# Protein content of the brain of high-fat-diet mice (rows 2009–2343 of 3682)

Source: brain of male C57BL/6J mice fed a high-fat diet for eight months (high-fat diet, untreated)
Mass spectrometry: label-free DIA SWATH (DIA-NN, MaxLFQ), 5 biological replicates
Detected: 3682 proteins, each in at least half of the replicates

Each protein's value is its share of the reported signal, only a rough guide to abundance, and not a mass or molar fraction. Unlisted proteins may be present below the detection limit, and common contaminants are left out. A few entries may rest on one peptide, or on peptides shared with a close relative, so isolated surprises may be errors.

Rank	Gene name	Name	Abundance (ppm)	Seen in
2009	Pip4k2b	Phosphatidylinositol 5-phosphate 4-kinase type-2 beta	68	5/5
2010	Lpcat4	Lysophospholipid acyltransferase LPCAT4	68	5/5
2011	Abhd14b	Putative protein-lysine deacylase ABHD14B	68	5/5
2012	Strn3	Striatin-3	68	5/5
2013	Tmx4	Thioredoxin-related transmembrane protein 4	68	5/5
2014	Coro2a	Coronin-2A	68	5/5
2015	Rap1a	Ras-related protein Rap-1A	68	5/5
2016	Rbm14	RNA-binding protein 14	68	5/5
2017	Pkia	cAMP-dependent protein kinase inhibitor alpha	67	5/5
2018	Tjp1	Tight junction protein 1	67	5/5
2019	Rcc2	Protein RCC2	67	5/5
2020	Nae1	NEDD8-activating enzyme E1 regulatory subunit	67	5/5
2021	Sf3b1	Splicing factor 3B subunit 1	67	5/5
2022	Eif3l	Eukaryotic translation initiation factor 3 subunit L	67	5/5
2023	Tmpo		67	5/5
2024	Acaa1a	3-ketoacyl-CoA thiolase A, peroxisomal	67	5/5
2025	Llgl1	Lethal(2) giant larvae protein homolog 1	67	5/5
2026	Huwe1	E3 ubiquitin-protein ligase HUWE1	67	5/5
2027	Grm5	Metabotropic glutamate receptor 5	67	5/5
2028	M6pr	Cation-dependent mannose-6-phosphate receptor	67	5/5
2029	Tbc1d10b	TBC1 domain family member 10B	67	5/5
2030	Lrpap1	Alpha-2-macroglobulin receptor-associated protein	67	5/5
2031	Rab23	Ras-related protein Rab-23	67	5/5
2032	Gabra3	Gamma-aminobutyric acid receptor subunit alpha-3	67	5/5
2033	Tln1	Talin-1	67	5/5
2034	Dhrs4	Dehydrogenase/reductase SDR family member 4	67	5/5
2035	Gclm	Glutamate--cysteine ligase regulatory subunit	67	5/5
2036	Arpp21	cAMP-regulated phosphoprotein 21	66	5/5
2037	Pdia4	Protein disulfide-isomerase A4	66	5/5
2038	Pdpk1	3-phosphoinositide-dependent protein kinase 1	66	5/5
2039	Nsdhl	Sterol-4-alpha-carboxylate 3-dehydrogenase, decarboxylating	66	5/5
2040	Ddx39a	ATP-dependent RNA helicase DDX39A	66	5/5
2041	Plxna4	Plexin-A4	66	5/5
2042	Rab5a	Ras-related protein Rab-5A	66	5/5
2043	Kras	GTPase KRas	66	5/5
2044	Dlgap2	Disks large-associated protein 2	66	5/5
2045	Jup	Junction plakoglobin	66	5/5
2046	Tra2b	Transformer-2 protein homolog beta	66	5/5
2047	Rab8a	Ras-related protein Rab-8A	66	5/5
2048	Dctn5	Dynactin subunit 5	66	5/5
2049	Ranbp3	Ran-binding protein 3	66	5/5
2050	Pam	Peptidyl-glycine alpha-amidating monooxygenase	66	5/5
2051	Rgn	Regucalcin	66	5/5
2052	Sf1	Splicing factor 1	66	5/5
2053	Nucks1	Nuclear ubiquitous casein and cyclin-dependent kinase substrate 1	66	5/5
2054	Btbd17	BTB/POZ domain-containing protein 17	66	5/5
2055	Gart	Trifunctional purine biosynthetic protein adenosine-3	66	5/5
2056	Gabrb2	Gamma-aminobutyric acid receptor subunit beta-2	66	5/5
2057	Copb1	Coatomer subunit beta	66	5/5
2058	Hsd17b11	Estradiol 17-beta-dehydrogenase 11	65	5/5
2059	Prepl	Prolyl endopeptidase-like	65	5/5
2060	Ppp6c	Serine/threonine-protein phosphatase 6 catalytic subunit	65	5/5
2061	Eml2	Echinoderm microtubule-associated protein-like 2	65	5/5
2062	Cth	Cystathionine gamma-lyase	65	5/5
2063	Ddc	Aromatic-L-amino-acid decarboxylase	65	5/5
2064	Epn3	Epsin-3	65	5/5
2065	Fkbp8	Peptidyl-prolyl cis-trans isomerase FKBP8	65	5/5
2066	Kif3a	Kinesin-like protein KIF3A	65	5/5
2067	Timm8b	Mitochondrial import inner membrane translocase subunit Tim8 B	65	5/5
2068	Sdhd	Succinate dehydrogenase [ubiquinone] cytochrome b small subunit, mitochondrial	65	5/5
2069	Cygb	Cytoglobin	65	5/5
2070	Plcxd3	PI-PLC X domain-containing protein 3	65	5/5
2071	Dctn6	Dynactin subunit 6	65	5/5
2072	Cept1	Choline/ethanolaminephosphotransferase 1	65	5/5
2073	F3	Tissue factor	65	5/5
2074	Hip1r	Huntingtin-interacting protein 1-related protein	65	5/5
2075	Grin2a	Glutamate receptor ionotropic, NMDA 2A	65	5/5
2076	Ftl1	Ferritin light chain 1	65	5/5
2077	Coasy	Bifunctional coenzyme A synthase	65	5/5
2078	Elac2	Zinc phosphodiesterase ELAC protein 2	65	5/5
2079	Tfam	Transcription factor A, mitochondrial	65	5/5
2080	Efr3b	Protein EFR3 homolog B	64	5/5
2081	Vps53	Vacuolar protein sorting-associated protein 53 homolog	64	5/5
2082	Vps25	Vacuolar protein-sorting-associated protein 25	64	5/5
2083	Tmem163	Transmembrane protein 163	64	5/5
2084	Ube2i	SUMO-conjugating enzyme UBC9	64	5/5
2085	Mob4	MOB-like protein phocein	64	5/5
2086	Acot11	Acyl-coenzyme A thioesterase 11	64	5/5
2087	Slc25a51	Mitochondrial nicotinamide adenine dinucleotide transporter SLC25A51	64	5/5
2088	Sap18	Histone deacetylase complex subunit SAP18	64	5/5
2089	Commd2	COMM domain-containing protein 2	64	5/5
2090	Akap12	A-kinase anchor protein 12	64	5/5
2091	Ppp2cb	Serine/threonine-protein phosphatase 2A catalytic subunit beta isoform	64	5/5
2092	Srrm2	Serine/arginine repetitive matrix protein 2	64	5/5
2093	Jam3	Junctional adhesion molecule C	64	5/5
2094	Gaa	Lysosomal alpha-glucosidase	63	5/5
2095	Inpp5j	Phosphatidylinositol 4,5-bisphosphate 5-phosphatase A	63	5/5
2096	Yme1l1	ATP-dependent zinc metalloprotease YME1L1	63	5/5
2097	Ddah2	Putative hydrolase DDAH2	63	5/5
2098	Mars1	Methionine--tRNA ligase, cytoplasmic	63	5/5
2099	Gmds	GDP-mannose 4,6 dehydratase	63	5/5
2100	Plaa	Phospholipase A-2-activating protein	63	5/5
2101	Pitrm1	Presequence protease, mitochondrial	63	5/5
2102	Pex14	Peroxisomal membrane protein PEX14	63	5/5
2103	Ces1c	Carboxylesterase 1C	63	5/5
2104	Fam136a	Protein FAM136A	63	5/5
2105	Map7d1	MAP7 domain-containing protein 1	63	5/5
2106	Rimbp2	RIMS-binding protein 2	63	5/5
2107	U2af2	Splicing factor U2AF 65 kDa subunit	63	5/5
2108	Mlst8	Target of rapamycin complex subunit LST8	63	5/5
2109	Plcl2	Inactive phospholipase C-like protein 2	63	5/5
2110	Ckap4	Cytoskeleton-associated protein 4	63	5/5
2111	Sorbs1	Sorbin and SH3 domain-containing protein 1	63	5/5
2112	Eif4g2	Eukaryotic translation initiation factor 4 gamma 2	63	5/5
2113	Ctnnd1	Catenin delta-1	63	5/5
2114	Micu3	Calcium uptake protein 3, mitochondrial	62	5/5
2115	Suclg2	Succinate--CoA ligase [GDP-forming] subunit beta, mitochondrial	62	5/5
2116	Acap2	Arf-GAP with coiled-coil, ANK repeat and PH domain-containing protein 2	62	5/5
2117	Chp1	Calcineurin B homologous protein 1	62	5/5
2118	Tigar	Fructose-2,6-bisphosphatase TIGAR	62	5/5
2119	Tecr	Very-long-chain enoyl-CoA reductase	62	5/5
2120	Snph	Syntaphilin	62	5/5
2121	Tnks1bp1	182 kDa tankyrase-1-binding protein	62	5/5
2122	Smurf1	E3 ubiquitin-protein ligase SMURF1	62	5/5
2123	Trmt112	Multifunctional methyltransferase subunit TRM112-like protein	62	5/5
2124	Atp6v1g1	V-type proton ATPase subunit G 1	62	5/5
2125	Clstn1	Calsyntenin-1	62	5/5
2126	Stxbp3	Syntaxin-binding protein 3	62	5/5
2127	Cdip1	Cell death-inducing p53-target protein 1	62	5/5
2128	Ufd1	Ubiquitin recognition factor in ER-associated degradation protein 1	62	5/5
2129	Sdhc	Succinate dehydrogenase cytochrome b560 subunit, mitochondrial	62	5/5
2130	Eml1	Echinoderm microtubule-associated protein-like 1	62	5/5
2131	Abcb7	Iron-sulfur clusters transporter ABCB7, mitochondrial	61	5/5
2132	Map7	Ensconsin	61	5/5
2133	Sh3glb1	Endophilin-B1	61	5/5
2134	Agpat3	1-acyl-sn-glycerol-3-phosphate acyltransferase gamma	61	5/5
2135	Armc6	Armadillo repeat-containing protein 6	61	5/5
2136	Serpina1b	Alpha-1-antitrypsin 1-2	61	5/5
2137	Hexa	Beta-hexosaminidase subunit alpha	61	5/5
2138	Rab3gap1	Rab3 GTPase-activating protein catalytic subunit	61	5/5
2139	Mcrip1	Mapk-regulated corepressor-interacting protein 1	61	5/5
2140	Tsc22d1	TSC22 domain family protein 1	61	5/5
2141	Clvs1	Clavesin-1	61	5/5
2142	Rpl38	Large ribosomal subunit protein eL38	61	5/5
2143	Rhot2	Mitochondrial Rho GTPase 2	61	5/5
2144	Miga2	Mitoguardin 2	61	5/5
2145	Slc25a46	Mitochondrial outer membrane protein SLC25A46	61	5/5
2146	Vcpip1	Deubiquitinating protein VCPIP1	61	5/5
2147	Cpt1c	Palmitoyl thioesterase CPT1C	61	5/5
2148	Tmem167b	Protein kish-B	61	5/5
2149	Aimp1	Aminoacyl tRNA synthase complex-interacting multifunctional protein 1	60	5/5
2150	Tusc2	Tumor suppressor candidate 2	60	5/5
2151	Mapk7	Mitogen-activated protein kinase 7	60	4/5
2152	Pycr3	Pyrroline-5-carboxylate reductase 3	60	5/5
2153	Tcea1	Transcription elongation factor A protein 1	60	5/5
2154	Nt5m	5'(3')-deoxyribonucleotidase, mitochondrial	60	5/5
2155	Cyld	Ubiquitin carboxyl-terminal hydrolase CYLD	60	5/5
2156	Ca1	Carbonic anhydrase 1	60	5/5
2157	Chl1	Neural cell adhesion molecule L1-like protein	60	5/5
2158	Kmt2a	Histone-lysine N-methyltransferase 2A	60	5/5
2159	Pptc7	Protein phosphatase PTC7 homolog	60	5/5
2160	Cul1	Cullin-1	59	5/5
2161	Rwdd1	RWD domain-containing protein 1	59	5/5
2162	Scyl2	SCY1-like protein 2	59	5/5
2163	Htra2	Serine protease HTRA2, mitochondrial	59	5/5
2164	Map7d2	MAP7 domain-containing protein 2	59	5/5
2165	Slc12a2	Solute carrier family 12 member 2	59	5/5
2166	Enoph1	Enolase-phosphatase E1	59	5/5
2167	Ptgr2	Prostaglandin reductase 2	59	5/5
2168	Rpl26	Large ribosomal subunit protein uL24	59	5/5
2169	Arhgdib	Rho GDP-dissociation inhibitor 2	59	5/5
2170	Slc27a4	Long-chain fatty acid transport protein 4	59	5/5
2171	S100a16	Protein S100-A16	59	5/5
2172	Adam11	Disintegrin and metalloproteinase domain-containing protein 11	59	5/5
2173	Pabpn1	Polyadenylate-binding protein 2	59	5/5
2174	Bcl2l1	Bcl-2-like protein 1	59	5/5
2175	Rpn2	Dolichyl-diphosphooligosaccharide--protein glycosyltransferase subunit 2	59	5/5
2176	Uchl5	Ubiquitin carboxyl-terminal hydrolase isozyme L5	59	5/5
2177	Cyp1a1	Cytochrome P450 1A1	59	5/5
2178	Rnf14	E3 ubiquitin-protein ligase RNF14	59	5/5
2179	Nucb1	Nucleobindin-1	59	5/5
2180	Glg1	Golgi apparatus protein 1	59	5/5
2181	Rab39b	Ras-related protein Rab-39B	59	5/5
2182	Elmod1	ELMO domain-containing protein 1	59	5/5
2183	Tpm2	Tropomyosin beta chain	59	5/5
2184	Chpt1	Cholinephosphotransferase 1	59	5/5
2185	Stum	Protein stum homolog	59	5/5
2186	Slc7a5	Large neutral amino acids transporter small subunit 1	58	5/5
2187	Arl15	ADP-ribosylation factor-like protein 15	58	5/5
2188	Scamp4	Secretory carrier-associated membrane protein 4	58	5/5
2189	Prpf8	Pre-mRNA-processing-splicing factor 8	58	5/5
2190	Ssr4	Translocon-associated protein subunit delta	58	5/5
2191	Thoc2	THO complex subunit 2	58	5/5
2192	Ecpas	Proteasome adapter and scaffold protein ECM29	58	5/5
2193	Apeh	Acylamino-acid-releasing enzyme	58	5/5
2194	Rps6	Small ribosomal subunit protein eS6	58	5/5
2195	Gnai3	Guanine nucleotide-binding protein G(i) subunit alpha-3	58	5/5
2196	Larp1	La-related protein 1	58	5/5
2197	Mapk9	Mitogen-activated protein kinase 9	58	5/5
2198	Apex1	DNA repair nuclease/redox regulator APEX1	58	5/5
2199	Eif4a3	Eukaryotic initiation factor 4A-III	58	5/5
2200	Ighm	Immunoglobulin heavy constant mu	58	5/5
2201	Avl9	Late secretory pathway protein AVL9 homolog	58	5/5
2202	Hdlbp	Vigilin	58	5/5
2203	Hnrnpf	Heterogeneous nuclear ribonucleoprotein F	58	5/5
2204	Psmd6	26S proteasome non-ATPase regulatory subunit 6	58	5/5
2205	Actl6b	Actin-like protein 6B	58	5/5
2206	Nf1	Neurofibromin	58	5/5
2207	Dgke	Diacylglycerol kinase epsilon	58	5/5
2208	Plxna1	Plexin-A1	58	5/5
2209	Abcb8	Mitochondrial potassium channel ATP-binding subunit	58	5/5
2210	Acads	Short-chain specific acyl-CoA dehydrogenase, mitochondrial	58	5/5
2211	Fgf12	Fibroblast growth factor 12	58	5/5
2212	Kctd8	BTB/POZ domain-containing protein KCTD8	57	5/5
2213	Lsm8	U6 snRNA-associated Sm-like protein LSm8	57	5/5
2214	Gstm7	Glutathione S-transferase Mu 7	57	5/5
2215	Ociad2	OCIA domain-containing protein 2	57	5/5
2216	Gmppb	Mannose-1-phosphate guanylyltransferase catalytic subunit beta	57	5/5
2217	Scarb2	Lysosome membrane protein 2	57	5/5
2218	Eif2s3x	Eukaryotic translation initiation factor 2 subunit 3, X-linked	57	5/5
2219	Wipi2	WD repeat domain phosphoinositide-interacting protein 2	57	5/5
2220	Rdh12	Retinol dehydrogenase 12	57	5/5
2221	Atat1	Alpha-tubulin N-acetyltransferase 1	57	5/5
2222	Ankrd28	Serine/threonine-protein phosphatase 6 regulatory ankyrin repeat subunit A	57	5/5
2223	Zranb2	Zinc finger Ran-binding domain-containing protein 2	57	5/5
2224	Ddx42	ATP-dependent RNA helicase DDX42	57	5/5
2225	Tagln	Transgelin	57	5/5
2226	Znf207	BUB3-interacting and GLEBS motif-containing protein ZNF207	57	5/5
2227	Inpp5a	Inositol polyphosphate-5-phosphatase A	57	5/5
2228	Man2c1	Alpha-mannosidase 2C1	57	5/5
2229	Eif2s2	Eukaryotic translation initiation factor 2 subunit 2	57	5/5
2230	Gabbr1	Gamma-aminobutyric acid type B receptor subunit 1	57	5/5
2231	Elmo2	Engulfment and cell motility protein 2	57	5/5
2232	Rps15	Small ribosomal subunit protein uS19	57	5/5
2233	Aimp2	Aminoacyl tRNA synthase complex-interacting multifunctional protein 2	57	5/5
2234	Rab4a	Ras-related protein Rab-4A	57	5/5
2235	Arfip2	Arfaptin-2	57	5/5
2236	Csnk1a1	Casein kinase I isoform alpha	57	5/5
2237	Nrbp2	Nuclear receptor-binding protein 2	57	5/5
2238	Dgkz	Diacylglycerol kinase zeta	57	5/5
2239	Myh14	Myosin-14	57	5/5
2240	Ppp2r5b	Serine/threonine-protein phosphatase 2A 56 kDa regulatory subunit beta isoform	57	5/5
2241	Cacng8	Voltage-dependent calcium channel gamma-8 subunit	57	5/5
2242	Acad8	Isobutyryl-CoA dehydrogenase, mitochondrial	57	5/5
2243	Plppr4	Phospholipid phosphatase-related protein type 4	57	5/5
2244	Kng1	Kininogen-1	57	5/5
2245	Gfus	GDP-L-fucose synthase	57	5/5
2246	Bckdha	2-oxoisovalerate dehydrogenase subunit alpha, mitochondrial	57	5/5
2247	Gpc1	Glypican-1	57	5/5
2248	Endog	Endonuclease G, mitochondrial	57	5/5
2249	Bzw1	eIF5-mimic protein 2	57	5/5
2250	Lzic	Protein LZIC	57	5/5
2251	Serbp1	SERPINE1 mRNA-binding protein 1	56	5/5
2252	Adprh	ADP-ribosylhydrolase ARH1	56	5/5
2253	Iscu	Iron-sulfur cluster assembly enzyme ISCU	56	5/5
2254	Timm44	Mitochondrial import inner membrane translocase subunit TIM44	56	5/5
2255	Gripap1	GRIP1-associated protein 1	56	5/5
2256	Bcas3	BCAS3 microtubule associated cell migration factor	56	5/5
2257	Sar1b	Small COPII coat GTPase SAR1B	56	5/5
2258	Trappc9	Trafficking protein particle complex subunit 9	56	5/5
2259	Usp24	Ubiquitin carboxyl-terminal hydrolase 24	56	5/5
2260	Skt	Sickle tail protein	56	5/5
2261	Nrxn2		56	5/5
2262	Pnck	Calcium/calmodulin-dependent protein kinase type 1B	56	5/5
2263	Eif3k	Eukaryotic translation initiation factor 3 subunit K	56	5/5
2264	Cad	Multifunctional protein CAD	56	5/5
2265	Ethe1	Persulfide dioxygenase ETHE1, mitochondrial	56	5/5
2266	Chmp1a	Charged multivesicular body protein 1a	56	5/5
2267	Ptges2	Prostaglandin E synthase 2	56	5/5
2268	Rabgap1l	Rab GTPase-activating protein 1-like	56	5/5
2269	Fam120c	Constitutive coactivator of PPAR-gamma-like protein 2	56	5/5
2270	Pfdn5	Prefoldin subunit 5	56	5/5
2271	Rbm25	RNA-binding protein 25	56	5/5
2272	Nlrp9c	NACHT, LRR and PYD domains-containing protein 9C	56	5/5
2273	Dagla	Diacylglycerol lipase-alpha	56	5/5
2274	Rcn2	Reticulocalbin-2	56	5/5
2275	Myh4	Myosin-4	56	5/5
2276	Sdr39u1	Epimerase family protein SDR39U1	56	5/5
2277	Plcd1	1-phosphatidylinositol 4,5-bisphosphate phosphodiesterase delta-1	55	5/5
2278	Ache	Acetylcholinesterase	55	5/5
2279	Rims1	Regulating synaptic membrane exocytosis protein 1	55	5/5
2280	Czib	CXXC motif containing zinc binding protein	55	5/5
2281	Mtap	S-methyl-5'-thioadenosine phosphorylase	55	5/5
2282	Kyat3	Kynurenine--oxoglutarate transaminase 3	55	5/5
2283	Coro7	Coronin-7	55	5/5
2284	Eif3d	Eukaryotic translation initiation factor 3 subunit D	55	5/5
2285	Khk	Ketohexokinase	55	5/5
2286	Pgs1	CDP-diacylglycerol--glycerol-3-phosphate 3-phosphatidyltransferase, mitochondrial	55	5/5
2287	Ccdc22	Coiled-coil domain-containing protein 22	55	5/5
2288	Lamtor5	Ragulator complex protein LAMTOR5	55	5/5
2289	Pmpca	Mitochondrial-processing peptidase subunit alpha	55	5/5
2290	Gpt	Alanine aminotransferase 1	55	5/5
2291	Clybl	Citramalyl-CoA lyase, mitochondrial	55	5/5
2292	Hcn2	Potassium/sodium hyperpolarization-activated cyclic nucleotide-gated channel 2	55	5/5
2293	Cadps2	Calcium-dependent secretion activator 2	55	5/5
2294	Elp3	Elongator complex protein 3	55	5/5
2295	Macrod1	ADP-ribose glycohydrolase MACROD1	55	5/5
2296	Anln	Anillin	55	5/5
2297	Evl	Ena/VASP-like protein	55	5/5
2298	Aprt	Adenine phosphoribosyltransferase	55	5/5
2299	Rab9b	Ras-related protein Rab-9B	55	5/5
2300	RO60	RNA-binding protein Ro60	55	5/5
2301	Gipc1	PDZ domain-containing protein GIPC1	55	5/5
2302	Fbxo22	F-box only protein 22	55	5/5
2303	Snx5	Sorting nexin-5	55	5/5
2304	Lamtor2	Ragulator complex protein LAMTOR2	55	5/5
2305	Asns	Asparagine synthetase [glutamine-hydrolyzing]	55	5/5
2306	S100a6	Protein S100-A6	54	5/5
2307	Crtc1	CREB-regulated transcription coactivator 1	54	5/5
2308	Klc2	Kinesin light chain 2	54	5/5
2309	Th	Tyrosine 3-monooxygenase	54	5/5
2310	Kcnj3	G protein-activated inward rectifier potassium channel 1	54	4/5
2311	Msn	Moesin	54	5/5
2312	Habp4	Intracellular hyaluronan-binding protein 4	54	5/5
2313	Coa3	Cytochrome c oxidase assembly factor 3 homolog, mitochondrial	54	5/5
2314	Prkag1	5'-AMP-activated protein kinase subunit gamma-1	54	5/5
2315	Agfg2	Arf-GAP domain and FG repeat-containing protein 2	54	5/5
2316	Nol3	Nucleolar protein 3	54	5/5
2317	Ubfd1	Ubiquitin domain-containing protein UBFD1	54	5/5
2318	Oxsr1	Serine/threonine-protein kinase OSR1	54	5/5
2319	Bax	Apoptosis regulator BAX	54	5/5
2320	Cep170b	Centrosomal protein of 170 kDa protein B	54	5/5
2321	Ptpn9	Tyrosine-protein phosphatase non-receptor type 9	54	5/5
2322	Txn2	Thioredoxin, mitochondrial	54	5/5
2323	Atg7	Ubiquitin-like modifier-activating enzyme ATG7	54	5/5
2324	Tmem35a	Novel acetylcholine receptor chaperone	54	5/5
2325	Armc8	Armadillo repeat-containing protein 8	54	5/5
2326	Pbp2	Phosphatidylethanolamine-binding protein 2	54	5/5
2327	Arhgef7	Rho guanine nucleotide exchange factor 7	54	5/5
2328	Prpsap1	Phosphoribosyl pyrophosphate synthase-associated protein 1	54	5/5
2329	Prmt5	Protein arginine N-methyltransferase 5	54	5/5
2330	Nck1	SH2/SH3 adapter protein Nck1	54	5/5
2331	Sar1a	Small COPII coat GTPase SAR1A	54	5/5
2332	Katnb1	Katanin p80 WD40 repeat-containing subunit B1	54	5/5
2333	Smyd5	Protein-lysine N-trimethyltransferase SMYD5	53	5/5
2334	Vgf	Neurosecretory protein VGF	53	5/5
2335	Sipa1l1	Signal-induced proliferation-associated 1-like protein 1	53	5/5
2336	Epha4	Ephrin type-A receptor 4	53	5/5
2337	Mt1	Metallothionein-1	53	5/5
2338	Exoc2	Exocyst complex component 2	53	5/5
2339	Znrd2	Protein ZNRD2	53	5/5
2340	Pcdhga4	Protocadherin gamma-A4	53	5/5
2341	Ttll12	Tubulin--tyrosine ligase-like protein 12	53	5/5
2342	S100a13	Protein S100-A13	53	5/5
2343	Krt8	Keratin, type II cytoskeletal 8	53	5/5